Dmel\CG4592 – Enoyl-CoA delta isomerase 1, mitochondrial, Drosophila melanogaster

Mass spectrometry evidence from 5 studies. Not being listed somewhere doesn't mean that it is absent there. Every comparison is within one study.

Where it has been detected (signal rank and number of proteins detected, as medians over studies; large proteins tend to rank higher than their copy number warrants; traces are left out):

whole body	rank 1200 of 4300 (2 studies, 610 to 1900)
prepupa	rank 1900 of 6900 (1 study)

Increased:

RpS3 heterozygous mutant vs wild type [wing imaginal discs of third-instar larvae of Drosophila melanogaster]: 1.5× (n=3)

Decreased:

P. entomophila infection (16 h) vs uninfected [dissected guts of adult female Drosophila melanogaster]: 1.6× (n=5)